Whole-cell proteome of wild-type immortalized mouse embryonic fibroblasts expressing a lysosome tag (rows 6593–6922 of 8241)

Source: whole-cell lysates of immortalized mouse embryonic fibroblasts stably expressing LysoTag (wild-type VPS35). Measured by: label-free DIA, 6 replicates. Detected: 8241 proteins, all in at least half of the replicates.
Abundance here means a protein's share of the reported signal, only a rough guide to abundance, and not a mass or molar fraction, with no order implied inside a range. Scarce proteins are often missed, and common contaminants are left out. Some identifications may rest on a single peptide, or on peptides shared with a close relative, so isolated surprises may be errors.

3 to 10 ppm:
Symbol,Protein
Abca3,Phospholipid-transporting ATPase ABCA3
Acsl6,Long-chain-fatty-acid--CoA ligase 6
Acy3,N-acyl-aromatic-L-amino acid amidohydrolase (carboxylate-forming)
Adcy6,Adenylate cyclase type 6
Akap10,"A-kinase anchor protein 10, mitochondrial"
Akap12,A-kinase anchor protein 12
Alg6,"Dolichyl pyrophosphate Man9GlcNAc2 alpha-1,3-glucosyltransferase"
Ambra1,Activating molecule in BECN1-regulated autophagy protein 1
Amotl2,Angiomotin-like protein 2
Anapc11,Anaphase-promoting complex subunit 11
Ankib1,Ankyrin repeat and IBR domain-containing protein 1
Ankrd26,Ankyrin repeat domain-containing protein 26
Anks1a,Ankyrin repeat and SAM domain-containing protein 1A
Aoc3,Amine oxidase [copper-containing] 3
Apex2,DNA-(apurinic or apyrimidinic site) endonuclease 2
Arf2,ADP-ribosylation factor 2
Armcx1,Armadillo repeat-containing X-linked protein 1
Arvcf,Splicing regulator ARVCF
Asf1b,Histone chaperone ASF1B
Atf6,Cyclic AMP-dependent transcription factor ATF-6 alpha
Atg101,Autophagy-related protein 101
Atpsckmt,ATP synthase subunit C lysine N-methyltransferase
Atrip,ATR-interacting protein
Atxn3,Ataxin-3
Banp,Protein BANP
Bard1,BRCA1-associated RING domain protein 1
Bcl9,B-cell CLL/lymphoma 9 protein
Bcor,BCL-6 corepressor
Bcorl1/Bcor,BCL-6 corepressor-like protein 1
Bid,BH3-interacting domain death agonist
Bin3,Bridging integrator 3
Bri3,Membrane protein BRI3
C1qtnf1,Complement C1q tumor necrosis factor-related protein 1
C2cd5,C2 domain-containing protein 5
Capn7,Calpain-7
Casp2,Caspase-2
Casp9,Caspase-9
Ccnt2,Cyclin-T2
Cd14,Monocyte differentiation antigen CD14
Cd59a,CD59A glycoprotein
Cdc37l1,Hsp90 co-chaperone Cdc37-like 1
Cdk5rap1,Mitochondrial tRNA methylthiotransferase CDK5RAP1
Cdon,Cell adhesion molecule-related/down-regulated by oncogenes
Cdr2l,Cerebellar degeneration-related protein 2-like
Cenpo,Centromere protein O
Cenpp,Centromere protein P
Cep135,Centrosomal protein of 135 kDa
Cep350,Centrosome-associated protein 350
Chchd5,Coiled-coil-helix-coiled-coil-helix domain-containing protein 5
Chdh,"Choline dehydrogenase, mitochondrial"
Ciao2b,Cytosolic iron-sulfur assembly component 2B
Ciao3,Cytosolic iron-sulfur assembly component 3
Clip3,CAP-Gly domain-containing linker protein 3
Clk1,Dual specificity protein kinase CLK1
Clk4/Clk1,Dual specificity protein kinase CLK4
Clmp,CXADR-like membrane protein
Clu,Clusterin
Cnksr3,Connector enhancer of kinase suppressor of ras 3
Cnot6,CCR4-NOT transcription complex subunit 6
Cntln,Centlein
Col11a2,Collagen alpha-2(XI) chain
Coq10b,"Coenzyme Q-binding protein COQ10 homolog B, mitochondrial"
Coq2,"4-hydroxybenzoate polyprenyltransferase, mitochondrial"
Cox18,"Cytochrome c oxidase assembly protein COX18, mitochondrial"
Crls1,Cardiolipin synthase (CMP-forming)
Cry1/Cry2,Cryptochrome-1
Cth,Cystathionine gamma-lyase
Def8,Differentially expressed in FDCP 8
Dennd5a,DENN domain-containing protein 5A
Dffa,DNA fragmentation factor subunit alpha
Dis3l,DIS3-like exonuclease 1
Dock6,Dedicator of cytokinesis protein 6
Dph7,Diphthine methyltransferase
Dync2i1,Cytoplasmic dynein 2 intermediate chain 1
Dync2li1,Cytoplasmic dynein 2 light intermediate chain 1
Echdc3,"Enoyl-CoA hydratase domain-containing protein 3, mitochondrial"
Eef2kmt,Protein-lysine N-methyltransferase EEF2KMT
Epc1,Enhancer of polycomb homolog 1
Ercc5,DNA excision repair protein ERCC-5
Errfi1,ERBB receptor feedback inhibitor 1
Eva1b,Protein eva-1 homolog B
Fam118a,Protein FAM118A
Fam185a,Protein FAM185A
Fam227b,Protein FAM227B
Fanca,Fanconi anemia group A protein homolog
Fastk,Fas-activated serine/threonine kinase
Fastkd3,"FAST kinase domain-containing protein 3, mitochondrial"
Fbxl4,F-box/LRR-repeat protein 4
Fbxo7,F-box only protein 7
Fchsd2,F-BAR and double SH3 domains protein 2
Fdx2,"Ferredoxin-2, mitochondrial"
Ferry3,FERRY endosomal RAB5 effector complex subunit 3
Fgd1,"FYVE, RhoGEF and PH domain-containing protein 1"
Fhip1b,FHF complex subunit HOOK-interacting protein 1B
Foxg1/Foxc1/Foxc2,Forkhead box protein G1
Fst,Follistatin
Fut10,GDP-fucose protein O-fucosyltransferase 3
Fzd1,Frizzled-1
Gab1,GRB2-associated-binding protein 1
Gabpb2,GA-binding protein subunit beta-2
Gca,Grancalcin
Glb1l,Beta-galactosidase-1-like protein
Glis3,Zinc finger protein GLIS3
Gon4l,GON-4-like protein
Gpalpp1,GPALPP motifs-containing protein 1
Gpm6b,Neuronal membrane glycoprotein M6-b
Gpn3,GPN-loop GTPase 3
H3c1/H3c2,Histone H3.1
Habp4,Intracellular hyaluronan-binding protein 4
Hacl1,2-hydroxyacyl-CoA lyase 1
Herpud2,Homocysteine-responsive endoplasmic reticulum-resident ubiquitin-like domain member 2 protein
Hmgn1,Non-histone chromosomal protein HMG-14
Hykk,Hydroxylysine kinase
Ice2,Little elongation complex subunit 2
Ift172,Intraflagellar transport protein 172 homolog
Ift46,Intraflagellar transport protein 46 homolog
Iglon5,IgLON family member 5
Ilrun,Protein ILRUN
Immp1l,Mitochondrial inner membrane protease subunit 1
Ip6k1,Inositol hexakisphosphate kinase 1
Irs2,Insulin receptor substrate 2
Itga7,Integrin alpha-7
Itgb3,Integrin beta-3
Kansl2,KAT8 regulatory NSL complex subunit 2
Katna1,Katanin p60 ATPase-containing subunit A1
Kctd9,BTB/POZ domain-containing protein KCTD9
Kdm2b,Lysine-specific demethylase 2B
Kdm4c,Lysine-specific demethylase 4C
Kiaa1549,UPF0606 protein KIAA1549
Kif18a,Kinesin-like protein KIF18A
Kif7,Kinesin-like protein KIF7
Kifc3,Kinesin-like protein KIFC3
Kirrel3,Kin of IRRE-like protein 3
Klhl11,Kelch-like protein 11
Klhl7,Kelch-like protein 7
Kptn,KICSTOR complex protein kaptin
L3mbtl3,Lethal(3)malignant brain tumor-like protein 3
Ldb3,LIM domain-binding protein 3
Lpcat2,Lysophosphatidylcholine acyltransferase 2
Lrig1/Lrig2/Lrig3,Leucine-rich repeats and immunoglobulin-like domains protein 1
Lrrcc1,Leucine-rich repeat and coiled-coil domain-containing protein 1
Lrsam1,E3 ubiquitin-protein ligase LRSAM1
Lztr1,Leucine-zipper-like transcriptional regulator 1
Man2a2,Alpha-mannosidase 2x
Mapk13,Mitogen-activated protein kinase 13
Mapk7,Mitogen-activated protein kinase 7
Mbnl3,Muscleblind-like protein 3
Mbtd1,MBT domain-containing protein 1
Mettl15,12S rRNA N(4)-cytidine methyltransferase METTL15
Mfsd5,Molybdate-anion transporter
Mgat5,"Alpha-1,6-mannosylglycoprotein 6-beta-N-acetylglucosaminyltransferase A"
Mid1ip1,Mid1-interacting protein 1
Mief1,Mitochondrial dynamics protein MID51
Mllt3,Protein AF-9
Mmgt2,Membrane magnesium transporter 2
Mplkip,M-phase-specific PLK1-interacting protein
Mpzl1,Myelin protein zero-like protein 1
Mr1,Major histocompatibility complex class I-related protein 1
Msantd4,Myb/SANT-like DNA-binding domain-containing protein 4
Mt2,Metallothionein-2
Mto1,"5-taurinomethyluridine-[tRNA] synthase subunit MTO1, mitochondrial"
Mul1,Mitochondrial ubiquitin ligase activator of NFKB 1
Myh3,Myosin-3
Myl6b,Myosin light chain 6B
N4bp2l2,NEDD4-binding protein 2-like 2
Nckipsd,NCK-interacting protein with SH3 domain
Ncoa1,Nuclear receptor coactivator 1
Nek8,Serine/threonine-protein kinase Nek8
Nin,Ninein
Nmnat1,Nicotinamide/nicotinic acid mononucleotide adenylyltransferase 1
Noct,Nocturnin
Npat,Protein NPAT
Nprl3,GATOR1 complex protein NPRL3
Nptx2,Neuronal pentraxin-2
Nr2c1,Nuclear receptor subfamily 2 group C member 1
Ntn4,Netrin-4
Nudt12,NAD-capped RNA hydrolase NUDT12
Oasl1,2'-5'-oligoadenylate synthase-like protein 1
Odf2,Outer dense fiber protein 2
Oxnad1,Oxidoreductase NAD-binding domain-containing protein 1
Pan2,PAN2-PAN3 deadenylation complex catalytic subunit Pan2
Pcmtd2,Protein-L-isoaspartate O-methyltransferase domain-containing protein 2
Pde2a,"cGMP-dependent 3',5'-cyclic phosphodiesterase"
Pde4dip,Myomegalin
Pdss1,All trans-polyprenyl-diphosphate synthase PDSS1
Peds1,Plasmanylethanolamine desaturase 1
Pex2,Peroxisome biogenesis factor 2
Pfdn5,Prefoldin subunit 5
Pfkfb4,"6-phosphofructo-2-kinase/fructose-2,6-bisphosphatase 4"
Phaf1,Phagosome assembly factor 1
Phc1,Polyhomeotic-like protein 1
Phf21a,PHD finger protein 21A
Pias4,E3 SUMO-protein ligase PIAS4
Pigb,"GPI alpha-1,2-mannosyltransferase 3"
Pigw,Glucosaminyl-phosphatidylinositol-acyltransferase PIGW
Pigx,"GPI alpha-1,4-mannosyltransferase I, stabilizing subunit"
Pkd1,Polycystin-1
Pkp4,Plakophilin-4
Plau,Urokinase-type plasminogen activator
Pld1,Phospholipase D1
Pld2,Phospholipase D2
Poc1a,POC1 centriolar protein homolog A
Polg,DNA polymerase subunit gamma-1
Ppp2r3d,Serine/threonine-protein phosphatase 2A regulatory subunit B'' subunit delta
Ptpre,Receptor-type tyrosine-protein phosphatase epsilon
Ptprg,Receptor-type tyrosine-protein phosphatase gamma
Ptrhd1,Putative peptidyl-tRNA hydrolase PTRHD1
Rab15,Ras-related protein Rab-15
Rad51c,DNA repair protein RAD51 homolog 3
Rad51d,DNA repair protein RAD51 homolog 4
Rapgef2,Rap guanine nucleotide exchange factor 2
Rarg,Retinoic acid receptor gamma
Retreg1,Reticulophagy regulator 1
Rhbdd2,Rhomboid domain-containing protein 2
Rhoj,Rho-related GTP-binding protein RhoJ
Ric1,Guanine nucleotide exchange factor subunit RIC1
Rin3,Ras and Rab interactor 3
Rmc1,Regulator of MON1-CCZ1 complex
Rmnd1,Required for meiotic nuclear division protein 1 homolog
Rnf149,E3 ubiquitin-protein ligase RNF149
Rnf168,E3 ubiquitin-protein ligase RNF168
Rnf187,E3 ubiquitin-protein ligase RNF187
Rpl37,Large ribosomal subunit protein eL37
Rpusd3,Mitochondrial mRNA pseudouridine synthase Rpusd3
Rtn4ip1,"NAD(P)H oxidoreductase RTN4IP1, mitochondrial"
Rufy3,Protein RUFY3
Scamp5,Secretory carrier-associated membrane protein 5
Scd1,Acyl-CoA desaturase 1
Scmh1,Polycomb protein SCMH1
Scrn3,Secernin-3
Sdc3,Syndecan-3
Sdccag8,Serologically defined colon cancer antigen 8 homolog
Sema4b,Semaphorin-4B
Septin14,Septin-14
Serinc3,Serine incorporator 3
Setd6,N-lysine methyltransferase SETD6
Sgo1,Shugoshin 1
Sh3bgrl2,SH3 domain-binding glutamic acid-rich-like protein 2
Sharpin,Sharpin
Shprh,E3 ubiquitin-protein ligase SHPRH
Sike1,Suppressor of IKBKE 1
Sipa1l2,Signal-induced proliferation-associated 1-like protein 2
Sirt6,NAD-dependent protein deacylase sirtuin-6
Slc17a5,Sialin
Slc25a36,Solute carrier family 25 member 36
Slc29a3,Equilibrative nucleoside transporter 3
Slc35c1,GDP-fucose transporter 1
Slc35f5,Solute carrier family 35 member F5
Slc38a4,Sodium-coupled neutral amino acid transporter 4
Slc41a3,Solute carrier family 41 member 3
Spag8,Sperm-associated antigen 8
Srek1ip1,Protein SREK1IP1
Srgap3,SLIT-ROBO Rho GTPase-activating protein 3
St7,Suppressor of tumorigenicity 7 protein
Stk4,Serine/threonine-protein kinase 4
Stx3,Syntaxin-3
Stxbp5,Syntaxin-binding protein 5
Styk1,Tyrosine-protein kinase STYK1
Sugp2,SURP and G-patch domain-containing protein 2
Sulf2,Extracellular sulfatase Sulf-2
Supt20h,Transcription factor SPT20 homolog
Susd6,Sushi domain-containing protein 6
Szt2,KICSTOR complex protein SZT2
Taf10,Transcription initiation factor TFIID subunit 10
Taf3,Transcription initiation factor TFIID subunit 3
Tango6,Transport and Golgi organization protein 6 homolog
Tbc1d2,TBC1 domain family member 2A
Tbc1d24,TBC1 domain family member 24
Tbc1d31,TBC1 domain family member 31
Tent4a,Terminal nucleotidyltransferase 4A
Tgfb1,Transforming growth factor beta-1 proprotein
Thbd,Thrombomodulin
Thumpd2,U6 snRNA (guanine-N(2))-methyltransferase THUMPD2
Timm8b,Mitochondrial import inner membrane translocase subunit Tim8 B
Tipin,TIMELESS-interacting protein
Tmcc3,Transmembrane and coiled-coil domain protein 3
Tmem134,Transmembrane protein 134
Tmem143,Transmembrane protein 143
Tmem231,Transmembrane protein 231
Tmem254,Transmembrane protein 254
Tmem39b,Transmembrane protein 39B
Tmem53,Transmembrane protein 53
Tmsb10,Thymosin beta-10
Tmtc4,Protein O-mannosyl-transferase TMTC4
Tnfrsf1a,Tumor necrosis factor receptor superfamily member 1A
Tnfrsf1b,Tumor necrosis factor receptor superfamily member 1B
Tomm6,Mitochondrial import receptor subunit TOM6 homolog
Tpmt,Thiopurine S-methyltransferase
Traf7,E3 ubiquitin-protein ligase TRAF7
Trdmt1,tRNA (cytosine(38)-C(5))-methyltransferase
Trub1,Pseudouridylate synthase TRUB1
Tstd3,Thiosulfate sulfurtransferase/rhodanese-like domain-containing protein 3
Tti1,TELO2-interacting protein 1 homolog
Ttyh2,Protein tweety homolog 2
Tubal3,Tubulin alpha chain-like 3
Tut4,Terminal uridylyltransferase 4
Twnk,Twinkle mtDNA helicase
Txndc16,Thioredoxin domain-containing protein 16
Ubac1,Ubiquitin-associated domain-containing protein 1
Ube2l6,Ubiquitin/ISG15-conjugating enzyme E2 L6
Ubn2,Ubinuclein-2
Ung,Uracil-DNA glycosylase
Usp28,Ubiquitin carboxyl-terminal hydrolase 28
Ust,Uronyl 2-sulfotransferase
Vamp2,Vesicle-associated membrane protein 2
Vegfd,Vascular endothelial growth factor D
Vgll4,Transcription cofactor vestigial-like protein 4
Wdr24,GATOR2 complex protein WDR24
Wdr90,WD repeat-containing protein 90
Xkr5,XK-related protein 5
Xpa,DNA repair protein complementing XP-A cells homolog
Xylt2,Xylosyltransferase 2
Zbtb8os,Protein archease
Zc3hav1l,Zinc finger CCCH-type antiviral protein 1-like
Zcchc2,Zinc finger CCHC domain-containing protein 2
Zcchc4,rRNA N(6)-adenosine-methyltransferase ZCCHC4
Zcchc7,Zinc finger CCHC domain-containing protein 7
Zeb2,Zinc finger E-box-binding homeobox 2
Zfand5,AN1-type zinc finger protein 5
Zfhx3/Zfhx4,Zinc finger homeobox protein 3
Zmat2,Zinc finger matrin-type protein 2
Znf143,Zinc finger protein 143
Znf24,Zinc finger protein 24
Znf318,Zinc finger protein 318
Znf428,Zinc finger protein 428
Znf511,Zinc finger protein 511
Znf524,Zinc finger protein 524
Znf652,Zinc finger protein 652
Znhit3,Zinc finger HIT domain-containing protein 3
Zzz3,ZZ-type zinc finger-containing protein 3